Title: Mcc – Mutated in colorectal cancers, Mus musculus

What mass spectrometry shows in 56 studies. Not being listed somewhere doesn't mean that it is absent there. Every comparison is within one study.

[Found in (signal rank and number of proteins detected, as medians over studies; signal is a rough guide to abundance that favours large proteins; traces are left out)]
* glomeruli; #1500 of 9700 (1 study)
* glomerular endothelial cells; #1300 of 4000 (1 study)
* podocytes; #1600 of 5500 (2 studies, 1500 to 1800)
* liver endothelial cells; #1800 of 4100 (1 study)
* glomerulus; #2300 of 5300 (2 studies, 2000 to 2600)
* kidney glomerulus; #3000 of 8800 (1 study)
* hepatoma cells; #3000 of 8600 (1 study)
* iKras PDAC cells; #2400 of 5100 (1 study)
* forebrain; #3300 of 7600 (1 study)
* brain endothelial cells; #2800 of 5500 (3 studies, 1800 to 4600)
* liver sinusoidal endothelial cells; #3200 of 6500 (1 study)
* lung; #3300 of 6600 (8 studies, middle half 3000 to 3500)
* liver; #3300 of 6500 (10 studies, middle half 3100 to 4500)
* fibroblasts; #3700 of 7900 (1 study)
* brown adipose tissue; #2900 of 4700 (1 study)
* astrocytes; #3600 of 6200 (1 study)
* embryonic fibroblasts; #4000 of 6900 (3 studies, 3400 to 4400)
* heart left ventricle; #3500 of 5100 (1 study)
* hippocampus; #4400 of 7700 (3 studies, 3300 to 5500)
* gonadal adipose tissue; #4200 of 6400 (1 study)
* pancreatic cancer cells; #4400 of 7100 (1 study)
* LM3 cells; #4000 of 5800 (1 study)
* MIN6 cells; #4800 of 8300 (1 study)
* cortical neurons; #5000 of 8600 (1 study)
* cerebral cortex; #5200 of 8600 (1 study)
* brain; #5000 of 7800 (3 studies, 5000 to 5200)
* kidney; #5900 of 11000 (1 study)

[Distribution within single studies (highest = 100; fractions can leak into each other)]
* liver 100, brain 75, kidney 56

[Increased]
* mouse EPP2 pancreatic cancer cells with doxycycline-induced Cas9; Ctu1 knockout vs control, both with 50 nM rapamycin: 2-fold (n=5)
* mouse EPP2 pancreatic cancer cells with doxycycline-induced Cas9; Elp3 knockout vs control, both with 50 nM rapamycin: 1.9-fold (n=5)
* mouse embryonic stem cell-derived gastruloids; 96 h vs 0 h: quantified only in 96 h (n=3)
* mouse embryonic stem cell-derived gastruloids; 120 h vs 0 h: quantified only in 120 h (n=3)
* mouse embryonic stem cell-derived gastruloids; 72 h vs 0 h: quantified only in 72 h (n=3)
* mouse kidney medullary (KM) cells; ethanol vs untreated, in wild-type cells: quantified only in WT EtOH (n=3)

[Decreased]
* mouse embryonic fibroblasts and early iPSC colonies during reprogramming with Yamanaka factors; day 3 vs day 0 of reprogramming, CYLD-deficient: 2.1-fold (n=3)
* kidney of mice with hepatocyte-specific Uox deletion and control mice; liver-specific Uox knockout vs control: 1.6-fold (n=6)
* livers of adult female mice after 24 h fasting; hepatocyte Tsc1 knockout with RagA GTP vs wild type: 1.4-fold (n=4)
* lung tissue of mice; bleomycin-induced fibrosis at day 28 vs healthy day 0: 1.6-fold (n=4)
* allograft tumors of mouse melanoma cells grown in C57BL/6 mice; Ndufs4 knockout vs non-targeting control: 1.4-fold (n=4)
* oocytes isolated from mouse ovaries; postnatal day 5 vs day 2: 5.3-fold (n=6)

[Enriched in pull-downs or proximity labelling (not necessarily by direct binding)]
* anti-FLAG pull-downs from mouse embryonic fibroblasts; HDAC1-FLAG pull-down vs control pull-down: quantified only in HDAC1-FLAG (n=4)

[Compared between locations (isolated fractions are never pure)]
* Mus musculus; isolated brain endothelial cells vs full brain tissue: 21-fold higher (n=4)
* Mus musculus; kidney vs brain: 1.4-fold lower (n=2)
* Mus musculus; liver vs brain: 1.3-fold higher (n=2)
* Mus musculus nuclear extract; lung vs liver, ZT10: 3.6-fold higher (n=3)
* Mus musculus; mesangial cells vs endothelial cells: 7.9-fold lower (n=5)
* Mus musculus; podocytes vs endothelial cells: 1.8-fold lower (n=5)

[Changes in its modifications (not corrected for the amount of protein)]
* S179 phosphorylation (G3UW40): quiescent primary lung fibroblasts from mice, grown to confluence in culture; 450 mOsm/l medium vs 350 mOsm/l control, both at 37 °C: 1.5-fold higher (n=2)
* S179 phosphorylation (G3UW40): quiescent primary lung fibroblasts from mice, grown to confluence in culture; 32 °C vs 37 °C, both in 350 mOsm/l medium: 1.3-fold higher (n=2)
* S184 phosphorylation (G3UW40): quiescent primary lung fibroblasts from mice, grown to confluence in culture; 450 mOsm/l medium vs 350 mOsm/l control, both at 37 °C: 1.4-fold higher (n=2)
* S184 phosphorylation (G3UW40): quiescent primary lung fibroblasts from mice, grown to confluence in culture; 32 °C vs 37 °C, both in 350 mOsm/l medium: 1.3-fold lower (n=2)
* S294 phosphorylation (G3UW40): mouse embryonic stem cells (E14TG2a) differentiated towards epiblast-like cells; 72 h of epiblast-like cell induction vs untreated: 8.7-fold lower (n=4)
* S355 phosphorylation (E9PWI3): mouse 3T3-L1 adipocytes differentiated in culture; dexamethasone vs untreated, both unstimulated: 2.6-fold lower (n=4)
* S357 phosphorylation (E9PWI3): mouse 3T3-L1 adipocytes differentiated in culture; TNF vs untreated, both unstimulated: 3.5-fold higher (n=4)
* S469 phosphorylation (E9PWI3): mouse 3T3-L1 adipocytes differentiated in culture; TNF vs untreated, both insulin-stimulated: 2.5-fold higher (n=4)
* S469 phosphorylation (E9PWI3): mouse 3T3-L1 adipocytes differentiated in culture; TNF vs untreated, both unstimulated: 4.6-fold higher (n=4)
* S469 phosphorylation (E9PWI3): mouse embryonic stem cells grown in SILAC medium; etoposide (0.5 µM, 4 h) vs untreated: 1.6-fold lower (n=2)
* S856 phosphorylation (E9PWI3): mouse 3T3-L1 adipocytes differentiated in culture; TNF vs untreated, both insulin-stimulated: 4.3-fold higher (n=4)